## Proteins released by mouse bone marrow neutrophils exposed to SFTS virus in a NET preparation (1 to 280 of 4205)

Mouse bone marrow neutrophils were exposed to severe fever with thrombocytopenia syndrome virus (SFTSV), a tick-borne bunyavirus, for 3 hours. The released material was collected as neutrophil extracellular traps: DNase I digestion, centrifugation to remove intact cells, then acetone precipitation. Only mouse proteins are listed; viral proteins are not included.

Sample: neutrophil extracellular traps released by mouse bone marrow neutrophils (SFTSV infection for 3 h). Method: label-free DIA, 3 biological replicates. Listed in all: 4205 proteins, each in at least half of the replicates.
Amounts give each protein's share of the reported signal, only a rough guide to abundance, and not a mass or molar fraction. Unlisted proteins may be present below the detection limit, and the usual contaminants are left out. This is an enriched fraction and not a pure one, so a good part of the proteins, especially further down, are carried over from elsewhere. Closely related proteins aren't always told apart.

Protein S100-A9 (S100a9) [P31725]: 4.3%; Histone H4 (H4c1) [P62806]: 3.8%; Lactotransferrin (Ltf) [P08071]: 2.9%; Neutrophilic granule protein (Ngp) [O08692]: 2.3%; Chitinase-like protein 3 (Chil3) [O35744]: 2.1%; Histone H3.1 (H3c1/H3c2) [P68433]: 1.8%; Profilin-1 (Pfn1) [P62962]: 1.6%; Annexin A1 (Anxa1) [P10107]: 1.3%; Actin, cytoplasmic 1 (Actb/Actg1) [P60710]: 1.2%; Exportin-2 (Cse1l) [Q9ERK4]: 1.2%.
Pyruvate kinase PKM (Pkm) [P52480]: 1.1%; Peptidyl-prolyl cis-trans isomerase A (Ppia) [P17742]: 0.79%; Glyceraldehyde-3-phosphate dehydrogenase (Gapdh) [P16858]: 0.78%; Beta-actin-like protein 2 (Actbl2) [Q8BFZ3]: 0.77%; Histone H2AX (H2ax/H2ac21) [P27661]: 0.75%; 6-phosphogluconate dehydrogenase, decarboxylating (Pgd) [Q9DCD0]: 0.75%; Plastin-2 (Lcp1) [Q61233]: 0.64%; Coronin-1A (Coro1a) [O89053]: 0.64%; Peroxiredoxin-5, mitochondrial (Prdx5) [P99029]: 0.63%; Leukocyte elastase inhibitor A (Serpinb1a) [Q9D154]: 0.62%.
14-3-3 protein sigma (Sfn/Ywhag/Ywhae/…) [O70456]: 0.61%; Protein S100-A8 (S100a8) [P27005]: 0.56%; 14-3-3 protein zeta/delta (Ywhaz) [P63101]: 0.55%; Matrix metalloproteinase-9 (Mmp9) [P41245]: 0.53%; Peptidoglycan recognition protein 1 (Pglyrp1) [O88593]: 0.51%; Nucleoside diphosphate kinase A (Nme1) [P15532]: 0.49%; Rho GDP-dissociation inhibitor 2 (Arhgdib) [Q61599]: 0.47%; Heterogeneous nuclear ribonucleoproteins A2/B1 (Hnrnpa2b1) [O88569]: 0.47%; Transketolase (Tkt) [P40142]: 0.44%; Protein S100-A6 (S100a6) [P14069]: 0.44%.
Heat shock cognate 71 kDa protein (Hspa8) [P63017]: 0.42%; Coactosin-like protein (Cotl1) [Q9CQI6]: 0.42%; Neutrophil gelatinase-associated lipocalin (Lcn2) [P11672]: 0.42%; Alpha-enolase (Eno1) [P17182]: 0.41%; Histone H2B type 1-M (H2bc14/H2bc3/H2bc18) [P10854]: 0.41%; Ubiquitin-ribosomal protein eS31 fusion protein (Rps27a) [P62983]: 0.4%; Thioredoxin (Txn) [P10639]: 0.39%; Protein S100-A11 (S100a11) [P50543]: 0.39%; Resistin-like gamma (Retnlg) [Q8K426]: 0.36%; Heat shock protein HSP 90-beta (Hsp90ab1) [P11499]: 0.36%.
Gelsolin (Gsn) [P13020]: 0.35%; Actin-related protein 2/3 complex subunit 4 (Arpc4) [P59999]: 0.35%; Glucose-6-phosphate isomerase (Gpi) [P06745]: 0.35%; Actin, alpha skeletal muscle (Acta1) [P68134]: 0.35%; Fructose-bisphosphate aldolase A (Aldoa) [P05064]: 0.34%; Inter alpha-trypsin inhibitor, heavy chain 4 (Itih4) [A6X935]: 0.34%; Myeloperoxidase (Mpo) [P11247]: 0.33%; Haptoglobin (Hp) [Q61646]: 0.33%; Annexin A2 (Anxa2) [P07356]: 0.32%; Leukotriene A-4 hydrolase (Lta4h) [P24527]: 0.31%.
High mobility group protein B2 (Hmgb2) [P30681]: 0.31%; Glutathione reductase, mitochondrial (Gsr) [P47791]: 0.31%; Actin-related protein 2/3 complex subunit 5 (Arpc5) [Q9CPW4]: 0.28%; Glucose-6-phosphate 1-dehydrogenase X (G6pdx) [Q00612]: 0.25%; L-lactate dehydrogenase A chain (Ldha) [P06151]: 0.24%; Complement C3 (C3) [P01027]: 0.24%; Phosphoglycerate mutase 1 (Pgam1) [Q9DBJ1]: 0.23%; Glucose-6-phosphate 1-dehydrogenase 2 (G6pd2/G6pdx) [P97324]: 0.23%; Filamin-A (Flna) [Q8BTM8]: 0.23%; Vimentin (Vim) [P20152]: 0.22%.
Transgelin-2 (Tagln2) [Q9WVA4]: 0.22%; Neutrophil elastase (Elane) [Q3UP87]: 0.22%; Triosephosphate isomerase (Tpi1) [P17751]: 0.21%; Macrophage migration inhibitory factor (Mif) [P34884]: 0.21%; Actin-related protein 2/3 complex subunit 1B (Arpc1b) [Q9WV32]: 0.21%; Peroxiredoxin-4 (Prdx4) [O08807]: 0.2%; Aldo-keto reductase family 1, member B10 (aldose reductase) (Akr1b10) [G5E895]: 0.19%; Myosin regulatory light chain 12B (Myl12b) [Q3THE2]: 0.19%; Actin-related protein 2/3 complex subunit 3 (Arpc3) [Q9JM76]: 0.19%; Annexin A3 (Anxa3) [O35639]: 0.19%.
Rho GDP-dissociation inhibitor 1 (Arhgdia) [Q99PT1]: 0.19%; Thymosin beta-4 (Tmsb4x) [P20065]: 0.19%; Myosin-9 (Myh9) [Q8VDD5]: 0.18%; Inter-alpha-trypsin inhibitor heavy chain H3 (Itih3) [Q61704]: 0.18%; Myosin light polypeptide 6 (Myl6) [Q60605]: 0.17%; Chloride intracellular channel protein 1 (Clic1) [Q9Z1Q5]: 0.17%; Phosphoglycerate kinase 2 (Pgk2/Pgk1) [P09041]: 0.17%; 14-3-3 protein epsilon (Ywhae) [P62259]: 0.17%; Eukaryotic translation initiation factor 5A-1 (Eif5a) [P63242]: 0.17%; Hexokinase-3 (Hk3) [Q3TRM8]: 0.17%.
SH3 domain-binding glutamic acid-rich-like protein 3 (Sh3bgrl3) [Q91VW3]: 0.17%; Malate dehydrogenase, cytoplasmic (Mdh1) [P14152]: 0.16%; 14-3-3 protein gamma (Ywhag) [P61982]: 0.16%; Destrin (Dstn) [Q9R0P5]: 0.16%; Histone H1.5 (H1-5) [P43276]: 0.16%; Actin-related protein 3 (Actr3) [Q99JY9]: 0.16%; Malate dehydrogenase, mitochondrial (Mdh2) [P08249]: 0.16%; Peroxiredoxin-6 (Prdx6) [O08709]: 0.16%; CYFIP-related Rac1 interactor B (Cyrib) [Q921M7]: 0.16%; Lymphocyte-specific protein 1 (Lsp1) [P19973]: 0.15%.
Peroxiredoxin-1 (Prdx1) [P35700]: 0.15%; Transitional endoplasmic reticulum ATPase (Vcp) [Q01853]: 0.15%; Endoplasmic reticulum chaperone BiP (Hspa5) [P20029]: 0.15%; Transgelin-3 (Tagln3/Tagln2) [Q9R1Q8]: 0.15%; Transaldolase (Taldo1) [Q93092]: 0.15%; Leucine-rich HEV glycoprotein (Lrg1) [Q91XL1]: 0.15%; Talin-1 (Tln1) [P26039]: 0.15%; Alpha-actinin-1 (Actn1) [Q7TPR4]: 0.15%; Moesin (Msn) [P26041]: 0.14%; Neutrophil cytosol factor 1 (Ncf1) [Q09014]: 0.14%.
Adenylyl cyclase-associated protein 1 (Cap1) [P40124]: 0.14%; Neutrophil collagenase (Mmp8) [O70138]: 0.14%; Actin-related protein 2/3 complex subunit 2 (Arpc2) [Q9CVB6]: 0.14%; Macrophage-capping protein (Capg) [P24452]: 0.14%; Glutathione peroxidase 1 (Gpx1) [P11352]: 0.14%; Small ribosomal subunit protein RACK1 (Rack1) [P68040]: 0.14%; Myosin-10 (Myh10/Myh9) [Q61879]: 0.14%; Tubulin alpha-4A chain (Tuba4a) [P68368]: 0.14%; Tubulin beta-5 chain (Tubb5) [P99024]: 0.14%; Phosphoglycerate kinase 1 (Pgk1) [P09411]: 0.14%.
Alpha-2-macroglobulin-P (A2m) [Q6GQT1]: 0.13%; L-lactate dehydrogenase B chain (Ldhb) [P16125]: 0.13%; Glutathione S-transferase Mu 1 (Gstm1) [P10649]: 0.13%; Heat shock protein HSP 90-alpha (Hsp90aa1) [P07901]: 0.13%; Myeloblastin (Prtn3) [Q61096]: 0.13%; Plasminogen (Plg) [P20918]: 0.13%; Proteasome subunit alpha type-4 (Psma4) [Q9R1P0]: 0.13%; Elongation factor 1-alpha 1 (Eef1a1) [P10126]: 0.13%; Glycogen phosphorylase, liver form (Pygl) [Q9ET01]: 0.13%; Elongation factor 2 (Eef2) [P58252]: 0.13%.
Osteoclast-stimulating factor 1 (Ostf1) [Q62422]: 0.12%; Annexin A5 (Anxa5) [P48036]: 0.12%; Gem-associated protein 5 (Gemin5) [Q8BX17]: 0.12%; Clathrin heavy chain 1 (Cltc) [Q68FD5]: 0.12%; Cofilin-1 (Cfl1) [P18760]: 0.12%; Pigment epithelium-derived factor (Serpinf1) [P97298]: 0.12%; ATP-dependent RNA helicase DDX39A (Ddx39a/Ddx39b) [Q8VDW0]: 0.12%; Ferritin light chain 1 (Ftl1) [P29391]: 0.12%; Guanine deaminase (Gda) [Q9R111]: 0.12%; Small ribosomal subunit protein eS28 (Rps28) [P62858]: 0.11%.
Heterogeneous nuclear ribonucleoprotein A3 (Hnrnpa3) [Q8BG05]: 0.11%; WD repeat-containing protein 1 (Wdr1) [O88342]: 0.11%; Beta-2-glycoprotein 1 (Apoh) [Q01339]: 0.11%; Thrombospondin-1 (Thbs1) [P35441]: 0.11%; Proteasome subunit alpha type-6 (Psma6) [Q9QUM9]: 0.11%; Cathelicidin antimicrobial peptide (Camp) [P51437]: 0.11%; Cathepsin G (Ctsg) [P28293]: 0.1%; CD44 antigen (Cd44) [P15379]: 0.1%; Heterogeneous nuclear ribonucleoprotein K (Hnrnpk) [P61979]: 0.1%; Actin-related protein 2 (Actr2) [P61161]: 0.1%.
Tropomyosin alpha-1 chain (Tpm1) [P58771]: 0.1%; Copine-3 (Cpne3) [Q8BT60]: 0.1%; High mobility group protein B1 (Hmgb1) [P63158]: 0.099%; Tropomyosin 3, gamma (Tpm3) [E9Q5J9]: 0.099%; Vinculin (Vcl) [Q64727]: 0.098%; Keratin, type I cytoskeletal 19 (Krt19/Krt15/Krt14/…) [P19001]: 0.098%; Collagen, type VI, alpha 3 (Col6a3) [A0A087WS16]: 0.095%; Histone H1.4 (H1-4) [P43274]: 0.095%; Endoplasmin (Hsp90b1) [P08113]: 0.095%; Lysozyme C-2 (Lyz2/Lyz1) [P08905]: 0.095%.
Annexin A11 (Anxa11) [P97384]: 0.093%; 14-3-3 protein theta (Ywhaq) [P68254]: 0.093%; Leukocyte elastase inhibitor B (Serpinb1b/Serpinb1a) [Q8VHP7]: 0.092%; Tubulin alpha-1B chain (Tuba1b/Tuba1a/Tuba1c) [P05213]: 0.092%; Serine/arginine-rich splicing factor 3 (Srsf3) [P84104]: 0.091%; Terminal uridylyltransferase 4 (Tut4) [B2RX14]: 0.09%; Ras-related C3 botulinum toxin substrate 2 (Rac2) [Q05144]: 0.09%; Thymosin beta-10 (Tmsb10) [Q6ZWY8]: 0.089%; Galectin-3 (Lgals3) [P16110]: 0.089%; 10 kDa heat shock protein, mitochondrial (Hspe1) [Q64433]: 0.089%.
Costars family protein ABRACL (Abracl) [Q4KML4]: 0.088%; Ras GTPase-activating-like protein IQGAP1 (Iqgap1) [Q9JKF1]: 0.087%; Purine nucleoside phosphorylase (Pnp) [P23492]: 0.086%; LIM and SH3 domain protein 1 (Lasp1) [Q61792]: 0.086%; Protein disulfide-isomerase (P4hb) [P09103]: 0.085%; E3 SUMO-protein ligase PIAS4 (Pias4) [Q9JM05]: 0.085%; Nucleophosmin (Npm1) [Q61937]: 0.084%; Chitinase-3-like protein 1 (Chi3l1) [Q61362]: 0.083%; Small ubiquitin-related modifier 2 (Sumo2) [P61957]: 0.082%; Ras-related C3 botulinum toxin substrate 1 (Rac1/Rac2) [P63001]: 0.082%.
Hematopoietic lineage cell-specific protein (Hcls1) [P49710]: 0.082%; Serine palmitoyltransferase 1 (Sptlc1) [O35704]: 0.081%; Splicing factor, proline- and glutamine-rich (Sfpq) [Q8VIJ6]: 0.081%; Elongation factor 1-gamma (Eef1g) [Q9D8N0]: 0.081%; Serine/arginine-rich splicing factor 1 (Srsf1) [Q6PDM2]: 0.08%; Tyrosine-protein phosphatase non-receptor type 6 (Ptpn6) [P29351]: 0.078%; Proteasome subunit beta type-2 (Psmb2) [Q9R1P3]: 0.077%; Peptidyl-prolyl cis-trans isomerase B (Ppib) [P24369]: 0.077%; Heparin cofactor 2 (Serpind1) [P49182]: 0.075%; Fermitin family homolog 3 (Fermt3) [Q8K1B8]: 0.075%.
Integrin alpha-M (Itgam) [P05555]: 0.075%; F-actin-capping protein subunit beta (Capzb) [P47757]: 0.074%; Calreticulin (Calr) [P14211]: 0.074%; Protein disulfide-isomerase A3 (Pdia3) [P27773]: 0.074%; 6-phosphogluconolactonase (Pgls) [Q9CQ60]: 0.073%; Proteasome subunit alpha type-1 (Psma1) [Q9R1P4]: 0.072%; Transforming protein RhoA (Rhoa) [Q9QUI0]: 0.072%; 14-3-3 protein beta/alpha (Ywhab) [Q9CQV8]: 0.072%; Eukaryotic initiation factor 4A-II (Eif4a2/Eif4a1) [P10630]: 0.071%; Chemokine subfamily B Cys-X-Cys (Ppbp) [Q9EQI5]: 0.07%.
Peptidyl-prolyl cis-trans isomerase FKBP1A (Fkbp1a) [P26883]: 0.07%; Barrier-to-autointegration factor (Banf1) [O54962]: 0.07%; Guanine nucleotide-binding protein subunit alpha-13 (Gna13) [P27601]: 0.07%; Ferritin heavy chain (Fth1) [P09528]: 0.069%; Proteasome subunit alpha type-3 (Psma3) [O70435]: 0.069%; Sorcin (Sri) [Q6P069]: 0.069%; Lumican (Lum) [P51885]: 0.068%; Protein disulfide-isomerase A6 (Pdia6) [Q922R8]: 0.067%; CD177 antigen (Cd177) [Q8R2S8]: 0.067%; Histone H1.0 (H1-0) [P10922]: 0.067%.
Adenosylhomocysteinase (Ahcy) [P50247]: 0.066%; Isocitrate dehydrogenase [NADP] cytoplasmic (Idh1) [O88844]: 0.066%; Neutrophil cytosol factor 2 (Ncf2) [O70145]: 0.066%; GTP-binding nuclear protein Ran (Ran) [P62827]: 0.066%; Small nuclear ribonucleoprotein E (Snrpe) [P62305]: 0.065%; Ezrin (Ezr) [P26040]: 0.064%; Aldehyde dehydrogenase, mitochondrial (Aldh2) [P47738]: 0.064%; Small nuclear ribonucleoprotein Sm D3 (Snrpd3) [P62320]: 0.064%; Proliferation-associated protein 2G4 (Pa2g4) [P50580]: 0.062%; Vasodilator-stimulated phosphoprotein (Vasp) [P70460]: 0.062%.
Large ribosomal subunit protein eL22 (Rpl22) [P67984]: 0.061%; F-actin-capping protein subunit alpha-1 (Capza1) [P47753]: 0.061%; Rab GDP dissociation inhibitor beta (Gdi2) [Q61598]: 0.06%; Superoxide dismutase [Cu-Zn] (Sod1) [P08228]: 0.06%; Small nuclear ribonucleoprotein-associated protein B (Snrpb) [P27048]: 0.06%; Prosaposin (Psap) [Q61207]: 0.06%; Adenylosuccinate synthetase isozyme 1 (Adss1) [P28650]: 0.06%; Serine/threonine-protein phosphatase PP1-alpha catalytic subunit (Ppp1ca/Ppp1cb/Ppp1cc) [P62137]: 0.06%; Ubiquitin-like modifier-activating enzyme 1 (Uba1) [Q02053]: 0.059%; Mitochondrial peptide methionine sulfoxide reductase (Msra) [Q9D6Y7]: 0.059%.
Glycerol-3-phosphate phosphatase (Pgp) [Q8CHP8]: 0.059%; ADP-ribosylation factor 1 (Arf1/Arf2) [P84078]: 0.059%; Alpha-actinin-4 (Actn4) [P57780]: 0.059%; Nuclear ubiquitous casein and cyclin-dependent kinase substrate 1 (Nucks1) [Q80XU3]: 0.058%; BTB/POZ domain-containing protein KCTD12 (Kctd12) [Q6WVG3]: 0.058%; Calmodulin-3 (Calm3) [P0DP28]: 0.058%; Glia maturation factor gamma (Gmfg) [Q9ERL7]: 0.056%; Glutaredoxin-1 (Glrx) [Q9QUH0]: 0.056%; Phosphatidylethanolamine-binding protein 1 (Pebp1) [P70296]: 0.056%; Xanthine dehydrogenase/oxidase (Xdh) [Q00519]: 0.056%.
Aspartate aminotransferase, cytoplasmic (Got1) [P05201]: 0.056%; Platelet-activating factor acetylhydrolase IB subunit alpha2 (Pafah1b2) [Q61206]: 0.055%; Aldehyde dehydrogenase 1A1 (Aldh1a1) [P24549]: 0.054%; Prelamin-A/C (Lmna) [P48678]: 0.054%; Activated RNA polymerase II transcriptional coactivator p15 (Sub1) [P11031]: 0.054%; Polyadenylate-binding protein 1 (Pabpc1) [P29341]: 0.054%; Ubiquitin-conjugating enzyme E2 variant 1 (Ube2v1/Ube2v2) [Q9CZY3]: 0.054%; Grancalcin (Gca) [Q8VC88]: 0.054%; Glutathione S-transferase omega-1 (Gsto1) [O09131]: 0.053%; Rab GDP dissociation inhibitor alpha (Gdi1) [P50396]: 0.053%.
Serine/threonine-protein phosphatase 2A 65 kDa regulatory subunit A alpha isoform (Ppp2r1a) [Q76MZ3]: 0.053%; Heterogeneous nuclear ribonucleoprotein A1 (Hnrnpa1) [P49312]: 0.053%; Serine/arginine-rich splicing factor 7 (Srsf7) [Q8BL97]: 0.053%; Poly(rC)-binding protein 1 (Pcbp1) [P60335]: 0.053%; Serine/threonine-protein phosphatase 2A 56 kDa regulatory subunit gamma isoform (Ppp2r5c) [Q60996]: 0.052%; CYFIP-related Rac1 interactor A (Cyria/Cyrib) [Q8BHZ0]: 0.052%; Beta-hexosaminidase subunit beta (Hexb) [P20060]: 0.052%; Inhibin beta A chain (Inhba) [Q04998]: 0.051%; Integrin beta-2 (Itgb2) [P11835]: 0.051%; Bifunctional polynucleotide phosphatase/kinase (Pnkp) [Q9JLV6]: 0.051%.
Proteasome subunit alpha type-5 (Psma5) [Q9Z2U1]: 0.051%; T-complex protein 1 subunit gamma (Cct3) [P80318]: 0.051%; Heterogeneous nuclear ribonucleoprotein U (Hnrnpu) [Q8VEK3]: 0.051%; Puromycin-sensitive aminopeptidase (Npepps) [Q11011]: 0.051%; T-complex protein 1 subunit eta (Cct7) [P80313]: 0.051%; Metallothionein-2 (Mt2) [P02798]: 0.05%; Galectin-1 (Lgals1) [P16045]: 0.05%; Proteasome subunit beta type-1 (Psmb1) [O09061]: 0.05%; ATP-citrate synthase (Acly) [Q91V92]: 0.05%; Nucleoside diphosphate kinase B (Nme2) [Q01768]: 0.05%.
Glycine--tRNA ligase (Gars1) [Q9CZD3]: 0.049%; NADPH oxidase 2 (Cybb) [Q61093]: 0.048%; Neutrophil cytosol factor 4 (Ncf4) [P97369]: 0.048%; Hypoxanthine-guanine phosphoribosyltransferase (Hprt1) [P00493]: 0.048%; Cystatin domain containing 4 (Cstdc4) [B2RV77]: 0.048%; T-complex protein 1 subunit theta (Cct8) [P42932]: 0.048%; T-complex protein 1 subunit alpha (Tcp1) [P11983]: 0.048%; Deoxynucleoside triphosphate triphosphohydrolase SAMHD1 (Samhd1) [Q60710]: 0.047%; Prostaglandin reductase 1 (Ptgr1) [Q91YR9]: 0.047%; Ephrin type-B receptor 2 (Ephb2) [P54763]: 0.047%.
Large ribosomal subunit protein uL2 (Rpl8) [P62918]: 0.046%; Cullin-associated NEDD8-dissociated protein 1 (Cand1) [Q6ZQ38]: 0.046%; Helicase ARIP4 (Rad54l2) [Q99NG0]: 0.046%; Large ribosomal subunit protein uL30 (Rpl7) [P14148]: 0.046%; Aminopeptidase B (Rnpep) [Q8VCT3]: 0.046%; Proteasome subunit beta type-6 (Psmb6) [Q60692]: 0.046%; Aldo-keto reductase family 1 member B1 (Akr1b1) [P45376]: 0.045%; Aspartate--tRNA ligase, cytoplasmic (Dars1) [Q922B2]: 0.045%; Adenylate kinase 2, mitochondrial (Ak2) [Q9WTP6]: 0.045%; Thioredoxin reductase 1, cytoplasmic (Txnrd1) [Q9JMH6]: 0.045%.

Histones and neutrophil granule and cytosolic proteins lead the list, including S100-A9, lactotransferrin, neutrophilic granule protein, chitinase-like protein 3, MMP-9, peptidoglycan recognition protein 1 and lipocalin-2.